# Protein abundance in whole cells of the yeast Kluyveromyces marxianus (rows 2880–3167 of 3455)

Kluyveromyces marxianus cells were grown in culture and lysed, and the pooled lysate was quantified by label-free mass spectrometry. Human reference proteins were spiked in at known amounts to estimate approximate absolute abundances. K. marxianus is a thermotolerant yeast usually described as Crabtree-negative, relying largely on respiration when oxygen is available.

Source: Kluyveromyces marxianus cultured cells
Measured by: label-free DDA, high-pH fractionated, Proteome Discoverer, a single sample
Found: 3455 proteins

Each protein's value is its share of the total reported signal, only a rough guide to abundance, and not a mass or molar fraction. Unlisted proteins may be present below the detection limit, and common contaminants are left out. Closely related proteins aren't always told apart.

| gene name | accession | description | share (ppm) |
| --- | --- | --- | --- |
| VPS16 | W0TF39 | Probable vacuolar protein sorting-associated protein 16 homolog | 2.5 |
| UBP13 | W0TIL2 | Ubiquitin carboxyl-terminal hydrolase | 2.5 |
| KLMA_60330 | W0TFL6 | RING finger protein C2F3.16 | 2.4 |
| GTF1 | W0TDF8 | Glutamyl-tRNA(Gln) amidotransferase subunit F, mitochondrial | 2.4 |
| KLMA_10312 | W0T768 | Transcriptional repressor Rfm1 | 2.4 |
| FAR11 | W0THF6 | Factor arrest protein 11 | 2.4 |
| PCF11 | W0T5C3 | Protein PCF11 | 2.4 |
| MTG1 | W0TCP4 | Mitochondrial GTPase 1 | 2.4 |
| TRP4 | W0T5M3 | Anthranilate phosphoribosyltransferase | 2.4 |
| CAB1 | W0T3N4 | Pantothenate kinase | 2.3 |
| THP3 | W0T8Q9 | PCI super family | 2.3 |
| STB3 | W0TC03 | Protein STB3 | 2.3 |
| ATG21 | W0T4A2 | Autophagy-related protein 21 | 2.3 |
| FIG4 | W0T6P1 | Polyphosphoinositide phosphatase | 2.3 |
| HSH49 | W0TA04 | Protein HSH49 | 2.3 |
| CFT1 | W0TA86 | Protein CFT1 | 2.3 |
| HAL9 | W0TAQ6 | Halotolerance protein 9 | 2.3 |
| SYT1 | W0TEI4 | SEC7 domain-containing protein | 2.3 |
| ATG32 | W0T9C2 | Protein ECM37 | 2.3 |
| THP1 | W0T868 | Nuclear mRNA export protein THP1 | 2.3 |
| KLMA_50341 | W0TC60 | Uncharacterized protein YMR187C | 2.3 |
| SPT8 | W0T6T2 | Transcription factor SPT8 | 2.3 |
| OCA2 | W0TFR4 | Tyrosine-protein phosphatase-like protein OCA2 | 2.3 |
| KSP1 | W0TDH5 | Serine/threonine-protein kinase KSP1 | 2.3 |
| KLMA_50169 | W0TCT0 | Protein TEM1 | 2.3 |
| FOX2 | W0TJE4 | Peroxisomal hydratase-dehydrogenase-epimerase | 2.3 |
| KLMA_30395 | W0T8D6 | ZZ_NBR1_like protein | 2.3 |
| NRP1 | W0TC35 | Asparagine-rich protein Protein ARP | 2.3 |
| DAD3 | W0T9B6 | DASH complex subunit DAD3 | 2.3 |
| SRB8 | W0T5H3 | Mediator of RNA polymerase II transcription subunit 12 | 2.3 |
| YNG2 | W0T4P4 | Chromatin modification-related protein | 2.2 |
| RDS1 | W0TGL1 | Uncharacterized transcriptional regulatory protein YCR106W | 2.2 |
| HPM1 | W0TJY5 | Mitotic exit network interactor 1 | 2.2 |
| CTS2 | W0T6N2 | Sporulation-specific chitinase 2 | 2.2 |
| KLMA_10366 | W0T4L6 | muHD domain-containing protein | 2.2 |
| KLMA_40264 | W0TB71 | Uncharacterized protein YDR348C | 2.2 |
| RCY1 | W0T4M3 | Recyclin-1 | 2.2 |
| KLMA_60415 | W0TFW1 | Carboxylic ester hydrolase | 2.2 |
| XKS1 | W0TFH3 | Xylulose kinase | 2.2 |
| RTC1 | W0TIP5 | Uncharacterized WD repeat-containing protein YOL138C | 2.2 |
| KLMA_30672 | W0T8L7 | Probable metabolite transport protein C1271.09 | 2.2 |
| NSE4 | W0TAK2 | Non-structural maintenance of chromosomes element 4 | 2.2 |
| CTK2 | W0T6A0 | CTD kinase subunit beta | 2.2 |
| NAS2 | W0TDB5 | Probable 26S proteasome regulatory subunit p27 | 2.2 |
| DEP1 | W0T600 | Sds3 super family | 2.2 |
| DUO1 | W0T716 | DASH complex subunit DUO1 | 2.2 |
| SHE2 | W0T8N9 | Uncharacterized protein YKL130C | 2.2 |
| KRE28 | W0T6D0 | Spindle pole body component KRE28 | 2.2 |
| SLY41 | W0T7J8 | Uncharacterized transporter SLY41 | 2.2 |
| BUD31 | W0TCI0 | Bud site selection protein 31 | 2.1 |
| DGK1 | W0T576 | CTP-dependent diacylglycerol kinase 1 | 2.1 |
| GNT1-B | W0TCN6 | Glucose N-acetyltransferase 1-B | 2.1 |
| ARL3 | W0TJ88 | ADP-ribosylation factor-like protein 3 | 2.1 |
| SLM3 | W0THH1 | Mitochondrial tRNA-specific 2-thiouridylase 1 | 2.1 |
| KLMA_10822 | W0T8N3 | ABC1 family protein YPL109C | 2.1 |
| CTM1 | W0T679 | Cytochrome c lysine N-methyltransferase 1 | 2.1 |
| SNF7 | W0T9L6 | Vacuolar-sorting protein SNF7 | 2.1 |
| KLMA_60190 | W0TF94 | Splicing factor MUD2 | 2.1 |
| RDL1 | W0T550 | Putative thiosulfate sulfurtransferase YOR285W | 2.1 |
| KLMA_10651 | W0T5D3 | Smr domain-containing protein YPL199C | 2.1 |
| AIM22 | W0TF59 | Putative lipoate-protein ligase A | 2.1 |
| TDS4 | W0T3I3 | Transcription factor IIIB 70 kDa subunit | 2.1 |
| PAN2 | W0TDB3 | PAN2-PAN3 deadenylation complex catalytic subunit PAN2 | 2.1 |
| TDA10 | W0TF04 | Uncharacterized kinase YGR205W | 2.1 |
| KLMA_10463 | W0T3V6 | Ctr super family | 2.1 |
| mtr | W0TFM9 | N-amino acid transport system protein | 2.1 |
| MSC2 | W0TBN0 | Probable zinc transporter MSC2 | 2 |
| CCH1 | W0TCL0 | Calcium-channel protein CCH1 | 2 |
| engD | W0TE04 | Putative GTP-binding protein YLF2 | 2 |
| RAM1 | W0T5G6 | Protein farnesyltransferase subunit beta | 2 |
| ERD1 | W0T8K4 | Protein ERD1 | 2 |
| NUT2 | W0TFG1 | Mediator of RNA polymerase II transcription subunit 10 | 2 |
| SRB2 | W0TC73 | Mediator of RNA polymerase II transcription subunit 20 | 2 |
| KLMA_10211 | W0T486 | GAL4 | 2 |
| ZDS2 | W0T5W2 | Protein ZDS2 | 2 |
| SGA1 | W0TFP0 | Glucoamylase | 2 |
| KLMA_40223 | W0T9E5 | Uncharacterized WD repeat-containing protein YOL087C | 2 |
| MKS1 | W0TBL0 | Negative regulator of RAS-cAMP pathway | 2 |
| ENT4 | W0T693 | Epsin-4 | 2 |
| MCD1 | W0T8V6 | Sister chromatid cohesion protein 1 | 2 |
| SYF1 | W0TAY4 | Pre-mRNA-splicing factor SYF1 | 2 |
| TIM21 | W0TFH9 | Mitochondrial import inner membrane translocase subunit TIM21 | 2 |
| MET4 | W0TFY2 | Transcriptional activator of sulfur metabolism MET4 | 2 |
| CDC43 | W0TH86 | Geranylgeranyl transferase type-1 subunit beta | 2 |
| GID7 | W0T6E7 | Glucose-induced degradation protein 7 | 2 |
| ALK2 | W0T8B9 | Serine/threonine-protein kinase Haspin homolog | 2 |
| FAF1 | W0TCH9 | Protein FAF1 | 2 |
| NYV1 | W0TBI0 | Vacuolar v-SNARE NYV1 | 1.9 |
| BEM4 | W0T9K8 | Bud emergence protein 4 | 1.9 |
| SET3 | W0T901 | SET domain-containing protein 3 | 1.9 |
| PTC6 | W0T9U3 | Protein phosphatase 2C homolog 6 | 1.9 |
| STP2 | W0T7B7 | Transcription factor STP1 | 1.9 |
| REF2 | W0TEJ3 | RNA end formation protein 2 | 1.9 |
| TRS130 | W0T2X7 | Transport protein particle 130 kDa subunit | 1.9 |
| EFM6 | W0TJV6 | Protein-lysine N-methyltransferase EFM6 | 1.9 |
| KLMA_60186 | W0TCX3 | Uncharacterized protein YKL075C | 1.9 |
| KLMA_20235 | W0T6K6 | Transmembrane amino acid transporter protein | 1.9 |
| PRP28 | W0TCJ4 | Pre-mRNA-splicing ATP-dependent RNA helicase PRP28 | 1.9 |
| COX10 | W0T9N5 | Protoheme IX farnesyltransferase, mitochondrial | 1.9 |
| SSN3 | W0TFT9 | Serine/threonine-protein kinase SSN3 | 1.9 |
| RAM2 | W0TF58 | Protein farnesyltransferase/ geranylgeranyltransferase type-1 subunit alpha | 1.9 |
| YCS4 | W0TBK3 | Condensin complex subunit 1 | 1.9 |
| PRP2 | W0THZ8 | Pre-mRNA-splicing factor ATP-dependent RNA helicase-like protein PRP2 | 1.9 |
| KLMA_60500 | W0TG85 | Probable allantoinase 1 | 1.9 |
| SMP1 | W0T6J1 | MADS_MEF2_like | 1.9 |
| JJJ1 | W0TCA2 | J protein JJJ1 | 1.9 |
| NPP1 | W0T5U0 | Sulfatase super family | 1.8 |
| MKK1 | W0TAX0 | MAP kinase kinase MKK2/SSP33 | 1.8 |
| COG7 | W0T3U8 | Conserved oligomeric Golgi complex subunit 7 | 1.8 |
| OAF3 | W0T3K9 | Uncharacterized transcriptional regulatory protein YKR064W | 1.8 |
| KLMA_60262 | W0TEQ0 | UPF0195 protein YHR122W | 1.8 |
| HIS2 | W0T4S5 | Histidinol-phosphatase | 1.8 |
| KLMA_10074 | W0T4E7 | Putative NADPH dehydrogenase C23G7.10c | 1.8 |
| DAD2 | W0T4Q9 | DASH complex subunit DAD2 | 1.8 |
| NAM8 | W0T9K5 | Protein NAM8 | 1.8 |
| NAR1 | W0TGP1 | Cytosolic Fe-S cluster assembly factor NAR1 | 1.8 |
| ECM5 | W0TEK9 | Protein ECM5 | 1.8 |
| SIW14 | W0TFL9 | Tyrosine-protein phosphatase SIW14 | 1.8 |
| CTK1 | W0T8Q3 | CTD kinase subunit alpha | 1.8 |
| PEF1 | W0TDR3 | Peflin or Penta-EF hand domain-containing protein 1 | 1.8 |
| YOX1 | W0TB01 | Homeobox protein YOX1 | 1.8 |
| SLK19 | W0TCZ3 | Kinetochore protein SLK19 | 1.8 |
| RRP36 | W0T758 | UPF0399 protein YOR287C | 1.8 |
| ATG26 | W0T3U2 | Sterol 3-beta-glucosyltransferase | 1.8 |
| VTS1 | W0T8D9 | Protein VTS1 | 1.8 |
| KLMA_70169 | W0TEE9 | Uncharacterized protein YIL067C | 1.8 |
| CTR86 | W0T860 | Copper transport protein 86 | 1.7 |
| KLMA_50572 | W0TEI7 | Nucleoporin NUP42 | 1.7 |
| AFT1 | W0T5C8 | AFT super family | 1.7 |
| ALY2 | W0T780 | UPF0675 protein YJL084C | 1.7 |
| SOV1 | W0TCV7 | Protein SOV1 | 1.7 |
| GMC1 | W0T2A3 | Putative multicopper oxidase YDR506C | 1.7 |
| SCD5 | W0TBF7 | Protein SCD5 | 1.7 |
| LRE1 | W0T2L4 | Uncharacterized protein | 1.7 |
| KLMA_30282 | W0T7H6 | NAD(+) kinase | 1.7 |
| FHL1 | W0T9Q1 | Pre-rRNA-processing protein FHL1 | 1.7 |
| CWC2 | W0T8V2 | Pre-mRNA-splicing factor CWC2 | 1.7 |
| DSS1 | W0T3D1 | Exoribonuclease II | 1.7 |
| MSN2 | W0TE20 | Uncharacterized protein | 1.7 |
| RIM101 | W0T781 | pH-response transcription factor pacC/RIM101 | 1.7 |
| STU1 | W0TFP4 | Protein STU1 | 1.7 |
| STP3 | W0T7T9 | Zinc finger protein STP4 | 1.7 |
| CLP1 | W0T9L4 | mRNA cleavage and polyadenylation factor CLP1 | 1.7 |
| TOF1 | W0T3V2 | Topoisomerase 1-associated factor 1 | 1.7 |
| AIM3 | W0TGU1 | Uncharacterized protein YBR108W | 1.7 |
| KLMA_60214 | W0TDS8 | Uncharacterized protein YOR342C | 1.7 |
| CLF1 | W0TBB7 | Pre-mRNA-splicing factor CLF1 | 1.7 |
| KLMA_80110 | W0THY5 | Uncharacterized protein YDL121C | 1.7 |
| KLMA_20496 | W0TA34 | Sm domain-containing protein | 1.7 |
| KLMA_80279 | W0TGT2 | Ribonucleases P/MRP protein subunit POP3 | 1.7 |
| KLMA_40423 | W0T9Z6 | Uncharacterized protein YMR209C | 1.6 |
| MDE1 | W0TE93 | Putative aldolase class 2 protein YJR024C | 1.6 |
| PDR1 | W0T3A3 | GAL4-like Zn2Cys6 binuclear cluster DNA-binding domain | 1.6 |
| TGL2 | W0T4J5 | Lipase 2 | 1.6 |
| TDA1 | W0T7M8 | Probable serine/threonine-protein kinase YMR291W | 1.6 |
| KLMA_50458 | W0TBU0 | Uncharacterized protein YGR111W | 1.6 |
| CAF17 | W0TF81 | Putative transferase CAF17 | 1.6 |
| KLMA_30179 | W0TBK4 | Uncharacterized protein YGR168C | 1.6 |
| NRM1 | W0TDM3 | Transcription factor NRM1 | 1.6 |
| NBA1 | W0TJC3 | Protein NBA1 | 1.6 |
| GRX7 | W0TH40 | Monothiol glutaredoxin-7 | 1.6 |
| PET111 | W0TGX2 | Protein PET111 | 1.6 |
| AIM4 | W0T5S3 | Uncharacterized protein | 1.6 |
| BRE4 | W0TCU9 | Protein BRE4 | 1.6 |
| P01344ups | P01344ups | Insulin-like growth factor II (Chain 25-91) | 1.6 |
| TCO89 | W0TFN2 | Target of rapamycin complex 1 subunit TCO89 | 1.6 |
| RPC19 | W0TD17 | DNA-directed RNA polymerases I and III subunit RPAC2 | 1.6 |
| AAT1 | W0T718 | Aspartate aminotransferase | 1.6 |
| CDC25 | W0TAM8 | Cell division control protein 25 | 1.6 |
| KLMA_30518 | W0T9W5 | Uncharacterized protein YDR239C | 1.5 |
| SPO7 | W0T5Z0 | Sporulation-specific protein SPO7 | 1.5 |
| KLMA_40557 | W0TCP2 | PHO85 cyclin-8 | 1.5 |
| PRP6 | W0TGD5 | Pre-mRNA-splicing factor 6 | 1.5 |
| PRP11 | W0T9L8 | Pre-mRNA-splicing factor PRP11 | 1.5 |
| RRD1 | W0T9D0 | Serine/threonine-protein phosphatase 2A activator | 1.5 |
| SAN1 | W0T859 | Protein SAN1 | 1.5 |
| TUB4 | W0TIV7 | Tubulin gamma chain | 1.5 |
| KLMA_30244 | W0TBR1 | WD40 super family protein | 1.5 |
| MED6 | W0T8I6 | Mediator of RNA polymerase II transcription subunit 6 | 1.5 |
| RSE1 | W0T373 | Pre-mRNA-splicing factor RSE1 | 1.5 |
| STE13 | W0TAY3 | Dipeptidyl aminopeptidase A | 1.5 |
| DPB4 | W0T9S0 | DNA polymerase epsilon subunit D | 1.5 |
| POP4 | W0TCI2 | Ribonuclease P protein subunit | 1.5 |
| KLMA_20124 | W0T4P2 | SVF1-like protein YDR222W | 1.5 |
| KLMA_50159 | W0TCS0 | GAL4-like Zn2Cys6 binuclear cluster DNA-binding conserved domain | 1.5 |
| RSB1 | W0T9P9 | Sphingoid long-chain base transporter RSB1 | 1.5 |
| YND1 | W0TC99 | Golgi apyrase | 1.5 |
| SEO1 | W0TDU9 | Probable transporter SEO1 | 1.5 |
| PFK26 | W0TJY0 | 6-phosphofructo-2-kinase/fructose-2 | 1.5 |
| KLMA_40513 | W0TA75 | Uncharacterized protein YJR129C | 1.5 |
| IZH3 | W0T8Y5 | ADIPOR-like receptor IZH3 | 1.5 |
| BAR1 | W0TBU9 | Aspartic proteinase yapsin-3 | 1.5 |
| CHL1 | W0TBG7 | ATP-dependent RNA helicase CHL1 | 1.5 |
| DPB2 | W0T837 | DNA polymerase epsilon subunit B | 1.4 |
| SGT1 | W0T7F1 | Protein SGT1 | 1.4 |
| PTR3 | W0TBE2 | SPS-sensor component PTR3 | 1.4 |
| VID30 | W0TB04 | Vacuolar import and degradation protein 30 | 1.4 |
| KLMA_70146 | W0TIN2 | Uncharacterized protein YBL095W | 1.4 |
| SHE3 | W0T8M9 | SWI5-dependent HO expression protein 3 | 1.4 |
| MDM1 | W0T3M9 | Structural protein MDM1 | 1.4 |
| CFD1 | W0TBM5 | Cytosolic Fe-S cluster assembly factor CFD1 | 1.4 |
| COX18 | W0TC02 | Mitochondrial inner membrane protein COX18 | 1.4 |
| KLMA_40078 | W0T8Y9 | V-type ATPase assembly factor PKR1 | 1.4 |
| SSN2 | W0TER5 | Mediator of RNA polymerase II transcription subunit 13 | 1.4 |
| MTG2 | W0T3H3 | GTPase MTG2 | 1.4 |
| KLMA_40050 | W0TD80 | Uncharacterized abhydrolase domain-containing protein YGR015C | 1.4 |
| KAR9 | W0THQ4 | Karyogamy protein KAR9 | 1.4 |
| PEP8 | W0TF21 | Vacuolar protein sorting-associated protein 26 | 1.3 |
| LEU5 | W0THM0 | Mitochondrial carrier protein LEU5 | 1.3 |
| BUD4 | W0TE91 | Bud site selection protein 4 | 1.3 |
| RAV2 | W0TDT9 | Regulator of V-ATPase in vacuolar membrane protein 2 | 1.3 |
| CWC25 | W0T4L2 | Pre-mRNA-splicing factor CWC25 | 1.3 |
| KLMA_20107 | W0T578 | JmjC super family | 1.3 |
| GEP4 | W0TCN2 | UPF0660 protein YHR100C | 1.3 |
| SNT2 | W0TEN5 | SANT domain-containing protein 2 | 1.3 |
| MPD1 | W0T602 | PDI_a_MPD1_like | 1.3 |
| PET8 | W0T7B9 | Putative mitochondrial carrier protein PET8 | 1.3 |
| RFA3 | W0T4N0 | Replication factor A protein 3 | 1.3 |
| BRR1 | W0TII0 | Pre-mRNA-splicing factor BRR1 | 1.3 |
| KLMA_80303 | W0TKC1 | Protein OPY2 | 1.3 |
| RKM3 | W0TBX2 | Ribosomal N-lysine methyltransferase 3 | 1.3 |
| RTC5 | W0TKK9 | Uncharacterized protein YOR118W | 1.3 |
| GDS1 | W0THK5 | Protein GDS1 | 1.3 |
| TUS1 | W0T3R3 | Rho1 guanine nucleotide exchange factor TUS1 | 1.3 |
| KLMA_40366 | W0TAG5 | Uncharacterized protein | 1.3 |
| KLMA_40591 | W0TB12 | Uncharacterized protein | 1.3 |
| DAM1 | W0TJ17 | DASH complex subunit DAM1 | 1.3 |
| KLMA_50180 | W0TFG7 | Protein HID1 | 1.3 |
| DPH2 | W0T625 | 2-(3-amino-3-carboxypropyl)histidine synthase subunit 2 | 1.3 |
| RIB1 | W0TEX6 | GTP cyclohydrolase-2 | 1.3 |
| SNX41 | W0TEU0 | Sorting nexin-41 | 1.3 |
| CAK1 | W0T5S2 | Serine/threonine-protein kinase CAK1 | 1.3 |
| PNT1 | W0TBN9 | Pentamidine resistance factor | 1.3 |
| PBP2 | W0T795 | PAB1-binding protein 2 | 1.3 |
| RRD2 | W0T5G0 | Serine/threonine-protein phosphatase 2A activator | 1.2 |
| GCN4 | W0TBM9 | General control protein GCN4 | 1.2 |
| YHB1 | W0TB73 | Flavohemoprotein | 1.2 |
| AIM6 | W0TEM8 | Uncharacterized protein YDL237W | 1.2 |
| GPB1 | W0TCA9 | Guanine nucleotide-binding protein subunit beta 1 | 1.2 |
| KLMA_30245 | W0T801 | Protein arginine methyltransferase NDUFAF7 | 1.2 |
| LUC7 | W0T728 | Protein LUC7 | 1.2 |
| RIM8 | W0T9E8 | pH-response regulator protein palF/RIM8 | 1.2 |
| PCK1 | W0TD31 | Phosphoenolpyruvate carboxykinase | 1.2 |
| BSD2 | W0TFM7 | Metal homeostatis protein BSD2 | 1.2 |
| SCM3 | W0TG95 | Protein YLR218C | 1.2 |
| LPP1 | W0T2R0 | Lipid phosphate phosphatase 1 | 1.2 |
| MGA2 | W0TDL4 | Protein MGA2 | 1.2 |
| KLMA_40241 | W0TA19 | Uncharacterized GTP-binding protein YDR336W | 1.2 |
| ro-4 | W0T5P2 | Actin-like protein | 1.2 |
| KLMA_70430 | W0TGS7 | Uncharacterized protein | 1.2 |
| TEL2 | W0TG52 | Telomere length regulation protein TEL2 | 1.2 |
| KLMA_50531 | W0TCN5 | Uncharacterized transporter YLR152C | 1.2 |
| FMP32 | W0TGG8 | Protein FMP32 | 1.2 |
| DAL1 | W0T6W8 | Allantoinase | 1.2 |
| DYN1 | W0T3J3 | Dynein heavy chain | 1.2 |
| AIM25 | W0T6Q0 | Phospholipid scramblase | 1.2 |
| SPC98 | W0TEP6 | Spindle pole body component | 1.2 |
| GEF1 | W0T433 | Chloride channel protein | 1.2 |
| PEP12 | W0T6B0 | Syntaxin PEP12 | 1.2 |
| LDB17 | W0TFC7 | Protein LDB17 | 1.2 |
| APM2 | W0THJ6 | AP-1 complex subunit mu-1 | 1.1 |
| CDC15 | W0T6W4 | Cell division control protein 15 | 1.1 |
| DIP5 | W0TDE1 | Dicarboxylic amino acid permease | 1.1 |
| OPI10 | W0T5Z6 | Protein OPI10 | 1.1 |
| AEP3 | W0TAD2 | ATPase expression protein 3 | 1.1 |
| RTT109 | W0T900 | Histone acetyltransferase | 1.1 |
| KLMA_50343 | W0TBI4 | Tubulin-specific chaperone C | 1.1 |
| IMP1 | W0T7S9 | Mitochondrial inner membrane protease subunit | 1.1 |
| KLMA_40326 | W0TAD6 | Uncharacterized protein | 1.1 |
| KLMA_50023 | W0TAK6 | Uncharacterized protein | 1.1 |
| KLMA_30637 | W0T8I4 | Bud site selection protein 8 | 1.1 |
| RKM1 | W0TCN0 | Ribosomal N-lysine methyltransferase 1 | 1.1 |
| YSD83 | W0T7H8 | NADB_Rossmann super family | 1.1 |
| VPS41 | W0T9D7 | Vacuolar protein sorting-associated protein 41 | 1.1 |
| SDL1 | W0T6Q1 | L-serine dehydratase | 1.1 |
| TRE2 | W0T8K9 | Putative zinc metalloprotease TRE2 | 1.1 |
| MTC5 | W0TBJ0 | WD repeat-containing protein YDR128W | 1.1 |
| VPS71 | W0TA88 | Vacuolar protein sorting-associated protein 71 | 1.1 |
| POP7 | W0T5W4 | Ribonucleases P/MRP protein subunit POP7 | 1.1 |
| DCR2 | W0T8L1 | Phosphatase DCR2 | 1.1 |
| UBP12 | W0T407 | Ubiquitin carboxyl-terminal hydrolase 12 | 1.1 |
| PET309 | W0TGH9 | Pentatricopeptide repeat-containing protein PET309 | 1 |
| DFG5 | W0THH8 | Mannan endo-1,6-alpha-mannosidase | 1 |
| KLMA_40514 | W0TBY2 | Uncharacterized protein | 1 |
| MSH3 | W0T8T5 | DNA mismatch repair protein MSH3 | 1 |
| ILM1 | W0TF77 | Protein ILM1 | 1 |
| SGF29 | W0T9H1 | SAGA-associated factor 29 | 1 |
| TFB4 | W0TKE3 | RNA polymerase II transcription factor B subunit 4 | 1 |